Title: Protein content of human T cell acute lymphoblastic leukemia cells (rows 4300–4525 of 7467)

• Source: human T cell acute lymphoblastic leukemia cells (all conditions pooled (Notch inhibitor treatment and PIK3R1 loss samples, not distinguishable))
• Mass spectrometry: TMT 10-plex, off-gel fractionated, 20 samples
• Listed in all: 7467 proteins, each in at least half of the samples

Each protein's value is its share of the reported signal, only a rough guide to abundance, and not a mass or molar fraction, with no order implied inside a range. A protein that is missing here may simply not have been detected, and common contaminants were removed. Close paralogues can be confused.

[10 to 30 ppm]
gene,protein_name
ABL1,Tyrosine-protein kinase ABL1
ADGRG1,Adhesion G-protein coupled receptor G1
AEBP2,Zinc finger protein AEBP2
ANAPC4,Anaphase-promoting complex subunit 4
ANKRD11,Ankyrin repeat domain-containing protein 11
ANKRD54,Ankyrin repeat domain-containing protein 54
AP3S2,AP-3 complex subunit sigma-2
ARB2A,Cotranscriptional regulator ARB2A
ASAP1,"Arf-GAP with SH3 domain, ANK repeat and PH domain-containing protein 1"
ATG7,Ubiquitin-like modifier-activating enzyme ATG7
ATP2C1,Calcium-transporting ATPase type 2C member 1
C16orf87,UPF0547 protein C16orf87
C18orf8,Regulator of MON1-CCZ1 complex
CCDC53,Coiled-coil domain-containing protein 53
CDK7,Cyclin-dependent kinase 7
CENPH,Centromere protein H
CENPN,Centromere protein N
CENPX,Centromere protein X
CIC,Protein capicua homolog
CLP1,Polyribonucleotide 5'-hydroxyl-kinase Clp1
CMTM3,CKLF-like MARVEL transmembrane domain-containing protein 3
CNTLN,Centlein
COMMD8,COMM domain-containing protein 8
COX15,Heme A synthase COX15
DHCR7,7-dehydrocholesterol reductase
DOT1L,"Histone-lysine N-methyltransferase, H3 lysine-79 specific"
DROSHA,Ribonuclease 3
DUS2,tRNA-dihydrouridine(20) synthase [NAD(P)+]-like
ELK4,ETS domain-containing protein Elk-4
ELL,RNA polymerase II elongation factor ELL
EMC8,ER membrane protein complex subunit 8
ENDOD1,Endonuclease domain-containing 1 protein
FAM76A,Protein FAM76A
FARS2,Phenylalanyl-tRNA synthetase
FRMD4A,FERM domain-containing protein 4A
GATB,"Glutamyl-tRNA(Gln) amidotransferase subunit B, mitochondrial"
GEMIN2,Gem-associated protein 2
GMEB2,"Glucocorticoid modulatory element binding protein 2, isoform CRA_a"
GNPDA2,Glucosamine-6-phosphate deaminase 2
GSTZ1,Maleylacetoacetate isomerase
GUCY1A1,Guanylate cyclase soluble subunit alpha-1
GUF1,"Translation factor GUF1, mitochondrial"
HAUS5,HAUS augmin-like complex subunit 5
HEATR5B,HEAT repeat-containing protein 5B
HECTD3,E3 ubiquitin-protein ligase HECTD3
HERC1,Probable E3 ubiquitin-protein ligase HERC1
HLCS,Biotin--protein ligase
HMBOX1,Homeobox-containing protein 1
ING2,Inhibitor of growth protein 2
INO80,Chromatin-remodeling ATPase INO80
INPP5F,Phosphatidylinositide phosphatase SAC2
INTS7,Integrator complex subunit 7
IRAK4,Interleukin-1 receptor-associated kinase 4
ISCA2,"Iron-sulfur cluster assembly 2 homolog, mitochondrial"
KCTD18,BTB/POZ domain-containing protein KCTD18
LENG8,Leukocyte receptor cluster member 8
LRRC1,Leucine-rich repeat-containing protein 1
LRRC42,Leucine-rich repeat-containing protein 42
LYRM4,LYR motif-containing protein 4
MAGED1,Melanoma-associated antigen D1
MAPK9,Mitogen-activated protein kinase 9
MED25,Mediator of RNA polymerase II transcription subunit 25
METTL5,rRNA N6-adenosine-methyltransferase METTL5
MLKL,Mixed lineage kinase domain-like protein
MNT,Max-binding protein MNT
MOB4,MOB-like protein phocein
MRFAP1,MORF4 family-associated protein 1
MRPL10,Large ribosomal subunit protein uL10m
MRPL22,Large ribosomal subunit protein uL22m
MTRR,Methionine synthase reductase
MYO19,Unconventional myosin-XIX
MYO6,Unconventional myosin-6
NACC1,Nucleus accumbens-associated protein 1
NAGA,Alpha-N-acetylgalactosaminidase
NECAP1,Adaptin ear-binding coat-associated protein 1
NEK1,Serine/threonine-protein kinase Nek1
NMNAT3,Nicotinamide-nucleotide adenylyltransferase
NPC1,NPC intracellular cholesterol transporter 1
NSUN6,tRNA (cytosine(72)-C(5))-methyltransferase NSUN6
NUDCD3,NudC domain-containing protein 3
PANK2,"Pantothenate kinase 2, mitochondrial"
PAPOLG,Poly(A) polymerase gamma
PEX3,Peroxisomal biogenesis factor 3
PIGT,GPI transamidase component PIG-T
POMK,Protein O-mannose kinase
PTEN,"Phosphatidylinositol 3,4,5-trisphosphate 3-phosphatase and dual-specificity protein phosphatase PTEN"
QSER1,Glutamine and serine-rich protein 1
RAPGEF1,Rap guanine nucleotide exchange factor 1
RBCK1,RanBP-type and C3HC4-type zinc finger-containing protein 1
REFSEQ:XP_001252647,(Bos taurus) similar to endopin 2B
RIGI,Antiviral innate immune response receptor RIG-I
RINT1,RAD50-interacting protein 1
RIOX1,Ribosomal oxygenase 1
RLIG1,RNA ligase 1
RPS6KA4,Ribosomal protein S6 kinase alpha-4
RUSF1,RUS family member 1
SEC24A,Protein transport protein Sec24A
SERINC5,Serine incorporator 5
SIK3,Non-specific serine/threonine protein kinase
SMARCA2,SWI/SNF-related matrix-associated actin-dependent regulator of chromatin subfamily A member 2
SPATS2L,SPATS2-like protein
SPG21,Maspardin
SPTLC2,Serine palmitoyltransferase 2
SWT1,Transcriptional protein SWT1
SYTL1,Synaptotagmin-like protein 1
TBC1D1,TBC1 domain family member 1
TBC1D10C,Carabin
TDP2,Tyrosyl-DNA phosphodiesterase 2
TMEM230,Transmembrane protein 230
TOX,Thymocyte selection-associated high mobility group box protein TOX
TRAM1,Translocating chain-associated membrane protein 1
TSC2,Tuberin
TUBA1C,Tubulin alpha chain
YIPF5,Protein YIPF5
ZBTB40,Zinc finger and BTB domain-containing protein 40

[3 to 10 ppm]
gene,description
ABCF1,ATP-binding cassette sub-family F member 1
ACSL6,Long-chain-fatty-acid--CoA ligase 6
ANAPC2,Anaphase-promoting complex subunit 2
ANKRD27,Ankyrin repeat domain-containing protein 27
AP4E1,AP-4 complex subunit epsilon-1
AP4S1,AP-4 complex subunit sigma-1
ARFIP2,Arfaptin-2
ARL6,ADP-ribosylation factor-like protein 6
ATAT1,Alpha-tubulin N-acetyltransferase 1
ATG2B,Autophagy-related protein 2 homolog B
ATM,Serine-protein kinase ATM
ATP2B1,Plasma membrane calcium-transporting ATPase 1
ATP6AP1,V-type proton ATPase subunit S1
AVEN,Cell death regulator Aven
BABAM2,BRISC and BRCA1-A complex member 2
BICRA,BRD4-interacting chromatin-remodeling complex-associated protein
BLOC1S5,Biogenesis of lysosome-related organelles complex 1 subunit 5
BNIP2,BCL2/adenovirus E1B 19 kDa protein-interacting protein 2
BRCA2,Breast cancer type 2 susceptibility protein
C1orf50,Uncharacterized protein C1orf50
CAMSAP1,Calmodulin-regulated spectrin-associated protein 1
CARS2,"Probable cysteine--tRNA ligase, mitochondrial"
CCDC88C,Protein Daple
CD82,Tetraspanin
CD84,SLAM family member 5
CDC42BPA,Serine/threonine-protein kinase MRCK alpha
CEBPZOS,Protein CEBPZOS
CEP63,Centrosomal protein of 63 kDa
CHML,Rab proteins geranylgeranyltransferase component A 2
CRIPT,Cysteine-rich PDZ-binding protein
CTU2,Cytoplasmic tRNA 2-thiolation protein 2
DCAF11,DDB1- and CUL4-associated factor 11
DIAPH3,Protein diaphanous homolog 3
DIS3L,DIS3-like exonuclease 1
DMAC2,Distal membrane-arm assembly complex protein 2
DPP8,Dipeptidyl peptidase 8
DST,Dystonin
DUSP11,RNA/RNP complex-1-interacting phosphatase
EML2,Echinoderm microtubule-associated protein-like 2
EPB41L5,Band 4.1-like protein 5
EPDR1,Mammalian ependymin-related protein 1
FASTKD2,"FAST kinase domain-containing protein 2, mitochondrial"
FLI1,Friend leukemia integration 1 transcription factor
GABPB2,GA-binding protein subunit beta-2
GATM,"Glycine amidinotransferase, mitochondrial"
GNG2,Guanine nucleotide-binding protein G(I)/G(S)/G(O) subunit gamma-2
GOLGA5,Golgin subfamily A member 5
GPATCH1,G patch domain-containing protein 1
GYS1,"Glycogen [starch] synthase, muscle"
HBEGF,Proheparin-binding EGF-like growth factor
HERC2,E3 ubiquitin-protein ligase HERC2
HTRA2,"Serine protease HTRA2, mitochondrial"
KCTD9,BTB/POZ domain-containing protein KCTD9
KDM1B,Lysine-specific histone demethylase 1B
KLHDC4,Kelch domain-containing protein 4
KYAT1,Kynurenine--oxoglutarate transaminase 1
LAMTOR3,Ragulator complex protein LAMTOR3
MAN1A2,"Mannosyl-oligosaccharide 1,2-alpha-mannosidase IB"
MED28,Mediator of RNA polymerase II transcription subunit 28
METTL15,12S rRNA N(4)-cytidine methyltransferase METTL15
MLST8,Target of rapamycin complex subunit LST8
MRPL13,Large ribosomal subunit protein uL13m
MRPL35,Large ribosomal subunit protein bL35m
MT-ATP8,ATP synthase F(0) complex subunit 8
NDUFB9,NADH dehydrogenase [ubiquinone] 1 beta subcomplex subunit 9
NEB,Nebulin
NKIRAS2,NF-kappa-B inhibitor-interacting Ras-like protein 2
NPAT,Protein NPAT
NUDT16L1,Tudor-interacting repair regulator protein
NUMBL,Numb-like protein
OSTC,Oligosaccharyltransferase complex subunit OSTC
PANX1,Pannexin-1
PFKFB2,"6-phosphofructo-2-kinase/fructose-2,6-bisphosphatase 2"
PHF20,PHD finger protein 20
POLR1G,DNA-directed RNA polymerase I subunit RPA34
PPP1R9B,Neurabin-2
PPP6R2,Serine/threonine-protein phosphatase 6 regulatory subunit 2
PRKCI,Protein kinase C iota type
PRMT3,Protein arginine N-methyltransferase 3
PRMT9,Protein arginine N-methyltransferase 9
Q1RMK2,(Bos taurus) IGHM protein
RAB39B,Ras-related protein Rab-39B
RAD51,DNA repair protein RAD51 homolog 1
RARS2,"Probable arginine--tRNA ligase, mitochondrial"
RBL1,Retinoblastoma-like protein 1
RECQL5,ATP-dependent DNA helicase Q5
RELCH,RAB11-binding protein RELCH
RIDA,2-iminobutanoate/2-iminopropanoate deaminase
RNF14,E3 ubiquitin-protein ligase RNF14
RNF220,E3 ubiquitin-protein ligase RNF220
SMG5,Nonsense-mediated mRNA decay factor SMG5
SP4,Transcription factor Sp4
STMN3,Stathmin-3
SUN1,SUN domain-containing protein 1
SYCE1,Synaptonemal complex central element protein 1
TAOK2,Serine/threonine-protein kinase TAO2
TCF4,Transcription factor 4
TENM4,Teneurin-4
TLE4,Transducin-like enhancer protein 4
TMEM131L,Transmembrane protein 131-like
TMEM87A,Transmembrane protein 87A
TRIM21,E3 ubiquitin-protein ligase TRIM21
TRIM32,E3 ubiquitin-protein ligase TRIM32
TRIO,Triple functional domain protein
TTC33,Tetratricopeptide repeat protein 33
UACA,Uveal autoantigen with coiled-coil domains and ankyrin repeats
UBE3C,Ubiquitin-protein ligase E3C
VARS2,Valyl-tRNA synthetase
VPS37A,Vacuolar protein sorting-associated protein 37A
YEATS2,YEATS domain-containing protein 2
ZFP36L2,mRNA decay activator protein ZFP36L2